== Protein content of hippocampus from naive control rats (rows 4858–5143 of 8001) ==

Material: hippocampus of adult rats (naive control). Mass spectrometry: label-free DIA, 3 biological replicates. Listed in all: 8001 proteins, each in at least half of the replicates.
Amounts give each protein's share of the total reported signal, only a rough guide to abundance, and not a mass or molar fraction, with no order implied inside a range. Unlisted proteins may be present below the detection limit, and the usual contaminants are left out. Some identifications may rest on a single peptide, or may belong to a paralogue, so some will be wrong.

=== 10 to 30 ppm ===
gene	protein name
Aasdhppt	L-aminoadipate-semialdehyde dehydrogenase-phosphopantetheinyl transferase
Abcc4	ATP-binding cassette subfamily C member 4
Ablim3	Actin binding LIM protein family, member 3
Acsl5	Long-chain-fatty-acid--CoA ligase 5
Adam17	Disintegrin and metalloproteinase domain-containing protein 17
Adcy3	Adenylate cyclase type 3
Aig1	Androgen-induced 1
Akr1c15	Aldo-keto reductase family 1 member C15
Aldh3b1	Aldehyde dehydrogenase family 3 member B1
Alg11	GDP-Man:Man(3)GlcNAc(2)-PP-Dol alpha-1,2-mannosyltransferase
Alkbh6	Probable RNA/DNA demethylase ALKBH6
Andpro	Cystatin-related protein 1
Angel2	Angel homolog 2
Ankrd29	Ankyrin repeat domain 29
Aqr	RNA helicase aquarius
Arfip1	Arfaptin-1
Arhgap12	Rho GTPase-activating protein 12
Arhgap6	Rho GTPase activating protein 6
Arid1a	AT-rich interaction domain 1A
Armh3	Armadillo-like helical domain containing 3
Atf2	Cyclic AMP-dependent transcription factor ATF-2
Atg13	Autophagy-related protein 13
Atg2a	Autophagy related 2A
Aup1	Lipid droplet-regulating VLDL assembly factor AUP1
Bbs2	BBSome complex member BBS2
Bok	Bcl-2-related ovarian killer protein
C2h1orf52	Similar to human chromosome 1 open reading frame 52
Car10	Carbonic anhydrase-related protein 10
Casp3	Caspase-3
Cby1	Protein chibby homolog 1
Ccdc115	Vacuolar ATPase assembly protein VMA22
Ccdc28a	Coiled-coil domain containing 28A
Ccdc90b	Coiled-coil domain-containing protein 90B, mitochondrial
Cebpzos	RCG62056, isoform CRA_a
Celf5	Similar to bruno-like 5, RNA binding protein (Predicted)
Cenpu	Centromere protein U
Cers2	Longevity assurance homolog 2 (S. cerevisiae)
Cers5	Ceramide synthase 5
Chpt1	Cholinephosphotransferase 1
Chrm3	Muscarinic acetylcholine receptor M3
Clcn7	H(+)/Cl(-) exchange transporter 7
Cnot2	
Cnst	Consortin, connexin sorting protein
Cobl	Protein cordon-bleu
Cobll1	Cordon-bleu WH2 repeat protein-like 1
Coch	Cochlin
Col12a1	Collagen type XII alpha 1 chain
Cox11	Cytochrome c oxidase assembly protein COX11, mitochondrial
Cpne2	Copine-2
Creb1	Cyclic AMP-responsive element-binding protein 1
Cript	Cysteine-rich PDZ-binding protein
Crlf3	Cytokine receptor-like factor 3
Csnk1g3	Casein kinase I isoform gamma-3
Ctif	Cap binding complex dependent translation initiation factor
Cul9	Cullin-9
Cyb5d2	Neuferricin
Cyp7b1	25-hydroxycholesterol 7-alpha-hydroxylase
Dcaf11	DDB1- and CUL4-associated factor 11
Dcun1d3	DCN1-like protein 3
Ddc	Aromatic-L-amino-acid decarboxylase
Dennd11	DENN domain-containing protein 11
Depdc5	GATOR1 complex protein DEPDC5
Deptor	DEP domain containing MTOR-interacting protein
Derl1	Derlin
Dhps	Deoxyhypusine synthase
Dnajc27	DnaJ homolog subfamily C member 27
Dnmbp	Dynamin-binding protein
Dock1	RCG47974, isoform CRA_e
Dpcd	Protein DPCD
Dus3l	tRNA-dihydrouridine(47) synthase [NAD(P)(+)]-like
Dusp23	Dual specificity protein phosphatase 23
Dvl3	Dishevelled segment polarity protein 3
Dzip3	RING-type E3 ubiquitin transferase
Edil3	EGF like repeats and discoidin domains 3
Eml5	Echinoderm microtubule-associated protein-like 5
Enpep	Glutamyl aminopeptidase
ENSRNOG00000063843	
Erbb4	Receptor tyrosine-protein kinase erbB-4
Erlin1	Erlin
Etnk1	ethanolamine kinase
Fads1	Acyl-CoA (8-3)-desaturase
Fam107a	Actin-associated protein FAM107A
Fam210b	Family with sequence similarity 210, member B
Fam217b	Similar to Protein C20orf177 (Predicted), isoform CRA_b
Fam91a1	Fam91a1 protein
Fbxl15	F-box/LRR-repeat protein 15
Fbxo21	F-box only protein 21 (Predicted)
Fcer1g	High affinity immunoglobulin epsilon receptor subunit gamma
Fcsk	Fucose kinase
Fez1	Fasciculation and elongation protein zeta-1
Fn1	Fibronectin
Galns	N-acetylgalactosamine-6-sulfatase
Gan	Gigaxonin
Garnl3	GTPase activating Rap/RanGAP domain-like 3
Gatc	Glutamyl-tRNA(Gln) amidotransferase subunit C, mitochondrial
Gdap2	Ganglioside-induced differentiation-associated-protein 2
Gdpd5	Glycerophosphodiester phosphodiesterase domain containing 5
Gemin5	Gem-associated protein 5
Gfod2	Gfo/Idh/MocA-like oxidoreductase domain containing 2
Gna12	Guanine nucleotide-binding protein subunit alpha-12
Golga4	Golgin subfamily A member 4
Golga5	Golgin subfamily A member 5
Golgb1	Golgin B1
Gosr1	Golgi SNAP receptor complex member 1
Gpam	Glycerol-3-phosphate acyltransferase 1, mitochondrial
Gpc6	Glypican 6
Grb10	Growth factor receptor-bound protein 10
Grm8	Metabotropic glutamate receptor 8
Hcls1	Hematopoietic cell specific Lyn substrate 1
Hdac5	Histone deacetylase
Hecw1	HECT-type E3 ubiquitin transferase
Hivep2	Human immunodeficiency virus type I enhancer-binding protein 2 homolog
Hmgcs2	Hydroxymethylglutaryl-CoA synthase, mitochondrial
Hspa14	Heat shock 70 kDa protein 14
ifitm3	Interferon-induced transmembrane protein 3
Igf1r	Insulin-like growth factor 1 receptor
Igf2r	Insulin-like growth factor 2 receptor
Il6st	Interleukin-6 receptor subunit beta
Ip6k1	Inositol hexakisphosphate kinase 1
Irag1	MRV integration site 1 homolog (Mouse) (Predicted), isoform CRA_c
Jph4	Junctophilin-4
Kazn	Kazrin
Kctd4	RCG37047
Kidins220	Kinase D-interacting substrate of 220 kDa
Kifc2	Kinesin-like protein
Kndc1	Kinase non-catalytic C-lobe domain-containing protein 1
Krt222	RCG34143
Lage3	L antigen family member 3
Lama2	Laminin subunit alpha 2
Larp4b	La ribonucleoprotein 4B
Lipe	Hormone-sensitive lipase
Lmf2	Lipase maturation factor 2
LOC134480898	Glyceraldehyde-3-phosphate dehydrogenase
Lrba	Lipopolysaccharide-responsive and beige-like anchor protein
Lrfn2	Leucine-rich repeat and fibronectin type-III domain-containing protein 2
Lrfn4	Leucine-rich repeat and fibronectin type-III domain-containing protein 4
Lrrc8c	Volume-regulated anion channel subunit LRRC8C
Luc7l	
Lypd1	Ly6/PLAUR domain-containing protein 1
Maged1	Melanoma-associated antigen D1
Map4k5	Mitogen-activated protein kinase kinase kinase kinase
Meaf6	Chromatin modification-related protein MEAF6
Mib1	E3 ubiquitin-protein ligase MIB1
Miga1	Mitoguardin 1
Mlc1	Megalencephalic leukoencephalopathy with subcortical cysts 1 homolog (Human) (Predicted)
Mmp17	Matrix metalloproteinase-17
Mrpl1	Large ribosomal subunit protein uL1m
Mrpl47	Large ribosomal subunit protein uL29m
Mrpl55	Mitochondrial ribosomal protein L55 (Predicted), isoform CRA_a
Mrpl57	Mitochondrial ribosomal protein 63
Mrps11	Small ribosomal subunit protein uS11m
Mrps15	Small ribosomal subunit protein uS15m
Mrps18b	Small ribosomal subunit protein mS40
Mrps30	Mitochondrial ribosomal protein S30
Mrrf	Ribosome-recycling factor, mitochondrial
Msi1	RNA-binding protein Musashi homolog 1
Mta1	Metastasis-associated protein MTA1
Mxra8	Matrix remodeling-associated protein 8
nbc	Anion exchange protein
Ndor1	NADPH-dependent diflavin oxidoreductase 1
Necap2	Adaptin ear-binding coat-associated protein 2
Nhsl2	NHS-like 2
Npy1r	Neuropeptide Y receptor type 1
Nrgn	Neurogranin
Nsg2	Neuronal vesicle trafficking-associated protein 2
Ntng2	Netrin-G2
Nudt8	RCG47285, isoform CRA_b
Nup133	Nuclear pore complex protein Nup133
Nup62	Nuclear pore glycoprotein p62
Nyap1	Similar to RIKEN cDNA 9430031J16 (Predicted)
Nyap2	Neuronal tyrosine-phosphorylated phosphoinositide-3-kinase adaptor 2
Odr4	Protein odr-4 homolog
Os9	Protein OS-9
Otud7b	ubiquitinyl hydrolase 1
Pacc1	Proton-activated chloride channel
Pag1	Phosphoprotein associated with glycosphingolipid-enriched microdomains 1
Panx2	Pannexin-2
Pcbd1	Pterin-4-alpha-carbinolamine dehydratase
Pex1	Peroxisomal ATPase PEX1
Pex16	Peroxisomal membrane protein PEX16
Phldb1	Pleckstrin homology-like domain family B member 1
Phyh	Phytanoyl-CoA dioxygenase, peroxisomal
Pi4kb	Phosphatidylinositol 4-kinase beta
Pkn1	Serine/threonine-protein kinase N1
Pla2g6	85/88 kDa calcium-independent phospholipase A2
Plppr1	Phospholipid phosphatase-related protein type 1
Pnoc	Prepronociceptin
Polr1c	DNA-directed RNA polymerases I and III subunit RPAC1
Ppm1k	Protein phosphatase Mn(2+)-dependent 1K
Ppm1l	Protein phosphatase 1L
Ppox	Protoporphyrinogen oxidase
Ppp1r14a	Protein phosphatase 1 regulatory subunit 14A
Ppp2r1b	Serine/threonine-protein phosphatase 2A 65 kDa regulatory subunit A beta isoform
Ppp2r2b	Serine/threonine-protein phosphatase 2A 55 kDa regulatory subunit B beta isoform
Prkab1	5'-AMP-activated protein kinase subunit beta-1
Prkn	E3 ubiquitin-protein ligase parkin
Prpf40a	Pre-mRNA processing factor 40 homolog A
Ptprr	Receptor-type tyrosine-protein phosphatase R
Q9Z2G3	ATP-citrate (Pro-S-)-lyase
R3hcc1	R3H domain and coiled-coil containing 1
Rab34	Ras-related protein Rab-34
Rad21	RAD21 homolog (S. pombe)
Ralgps2	Ral GEF with PH domain and SH3 binding motif 2, isoform CRA_a
Rbbp8	DNA endonuclease RBBP8
Rbm12	RNA-binding protein 12
rCG_42580	RCG42580
Rcsd1	RCSD domain containing 1 (Predicted), isoform CRA_b
Retreg3	RETREG1-3/ARL6IP-like N-terminal reticulon-homology domain-containing protein
RGD1309710_predicted	Similar to RIKEN cDNA 0610038D11 (Predicted), isoform CRA_a
Rictor	RPTOR independent companion of MTOR, complex 2
Rimoc1	RAB7A interacting MON1-CCZ1 complex subunit 1
Rnf114	E3 ubiquitin-protein ligase RNF114
Rnf25	E3 ubiquitin-protein ligase RNF25
Rpl39	Large ribosomal subunit protein eL39
Samd12	Sterile alpha motif domain containing 12
Samd14	Sterile alpha motif domain-containing protein 14
Sbf2	SET binding factor 2
Scly	Selenocysteine lyase
Sdf4	45 kDa calcium-binding protein
Selenof	Selenoprotein F
Sema4b	Semaphorin-4B
Sema4f	Semaphorin-4F
Serpina1	Alpha-1-antiproteinase
Sidt2	SID1 transmembrane family member 2
Slc22a8	Organic anion transporter 3
Slc25a32	Solute carrier family 25 member 32
Slc25a40	Mitochondrial glutathione transporter SLC25A40
Slc35g2	Solute carrier family 35 member G2
Slc38a1	Sodium-coupled neutral amino acid symporter 1
Slc4a7	Sodium bicarbonate cotransporter 3
Slc7a2	Cationic amino acid transporter 2
Slitrk1	SLIT and NTRK-like family, member 1 (Predicted)
Smad4	Mothers against decapentaplegic homolog 4
Smarca2	SWI/SNF related, matrix associated, actin dependent regulator of chromatin, subfamily a, member 2
Smarca5	SWI/SNF related, matrix associated, actin dependent regulator of chromatin, subfamily a, member 5
Smim12	Small integral membrane protein 12
Sorcs3	VPS10 domain-containing receptor SorCS3
Spata2	Spermatogenesis-associated protein 2
Sqstm1	Sequestosome-1
Srrm1	Serine and arginine repetitive matrix 1
Sst	Somatostatin
Stau1	Double-stranded RNA-binding protein Staufen homolog 1
Stau2	Double-stranded RNA-binding protein Staufen homolog 2
Tbk1	Serine/threonine-protein kinase TBK1
Tex2	Testis expressed gene 2
Tgfbrap1	Transforming growth factor, beta receptor associated protein 1
Thg1l	Probable tRNA(His) guanylyltransferase
Timm10b	Mitochondrial import inner membrane translocase subunit Tim10 B
Timm23	Mitochondrial import inner membrane translocase subunit Tim23
Tinagl1	Tubulointerstitial nephritis antigen-like
Tmc1	Transmembrane channel-like protein
Tmem178b	Transmembrane protein 178B
Tmem186	Transmembrane protein 186
Tmem256	Transmembrane protein 256
Tmod3	RCG25684, isoform CRA_a
Tph2	Tryptophan 5-hydroxylase 2
Trappc2	RCG49712, isoform CRA_c
Trip12	E3 ubiquitin-protein ligase TRIP12
Trmt5	tRNA (guanine(37)-N1)-methyltransferase
Tsc1	Hamartin
Tsc22d4	TSC22 domain family protein 4
Tspan3	Tetraspanin-3
Tubgcp2	Gamma-tubulin complex component
Tubgcp6	Tubulin gamma complex component 6
Ubac2	Ubiquitin-associated domain-containing protein 2
Ufsp2	Ufm1-specific protease 2
Ugcg	Ceramide glucosyltransferase
Uqcrh	Cytochrome b-c1 complex subunit 6, mitochondrial
Usp25	Ubiquitin carboxyl-terminal hydrolase 25
Usp33	Ubiquitin carboxyl-terminal hydrolase 33
Usp39	Ubiquitin carboxyl-terminal hydrolase 39
Washc1	WASH complex subunit 1
Wdr17	WD repeat domain 17
Wscd1	Sialate:O-sulfotransferase 1
Xpnpep3	Xaa-Pro aminopeptidase 3
Xrcc5	X-ray repair cross-complementing protein 5
Yipf5	Protein YIPF5
Ythdf2	YTH domain-containing family protein
Zbtb18	Zinc finger and BTB domain-containing protein 18
Zc3h15	Zinc finger CCCH domain-containing protein 15
Zcchc17	Zinc finger CCHC-type containing 17
Zdhhc20	Palmitoyltransferase
Zfp483	Zinc finger protein 483
Zfp512	Zinc finger protein 512
Znf365	Protein ZNF365
Zpr1	Zinc finger protein ZPR1